MGAL_10B033404, Serine/threonine-protein phosphatase in Mytilus galloprovincialis

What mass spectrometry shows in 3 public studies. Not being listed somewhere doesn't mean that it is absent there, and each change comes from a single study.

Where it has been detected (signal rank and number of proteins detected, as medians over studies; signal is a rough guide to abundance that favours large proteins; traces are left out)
hemocytes  no. 340 of 1100 (1 study)
gill  no. 870 of 3600 (1 study)
oocytes  no. 770 of 2700 (1 study)